# TG 18:1_22:5_24:0

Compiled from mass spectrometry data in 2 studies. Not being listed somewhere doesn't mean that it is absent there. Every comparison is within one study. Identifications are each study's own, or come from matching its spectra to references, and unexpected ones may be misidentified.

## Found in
• mPDAC1 cells (Mus musculus) | 1 study
• pancreatic cancer cells (Mus musculus) | 1 study

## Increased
• pansteatitis vs healthy, in males [adipose tissue of wild-caught male Mozambique tilapia from Loskop Dam]: 2.1x (n=9)

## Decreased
• alpha-eleostearic acid (50 uM, 24 h) vs vehicle, in TIFM plus arginine [mouse pancreatic ductal adenocarcinoma mPDAC1 cells cultured in TIFM supplemented with arginine (1.149 mM)]: 1.9x (n=3)
• lipid-depleted vs lipid-replete serum, in TIFM [KrasG12D; Trp53-null mouse pancreatic ductal adenocarcinoma cells (mPDAC1) cultured in TIFM]: 15x (n=3)
• lipid-depleted vs lipid-replete serum, in TIFM + arginine [KrasG12D; Trp53-null mouse pancreatic ductal adenocarcinoma cells (mPDAC1) cultured in TIFM supplemented with 1.149 mM arginine]: 4.1x (n=3)
• arginine supplementation (1.149 mM) vs none, in TIFM with lipid-replete serum [KrasG12D; Trp53-null mouse pancreatic ductal adenocarcinoma cells (mPDAC1) cultured in TIFM supplemented with 1.149 mM arginine vs KrasG12D; Trp53-null mouse pancreatic ductal adenocarcinoma cells (mPDAC1) cultured in TIFM]: 4.6x (n=3)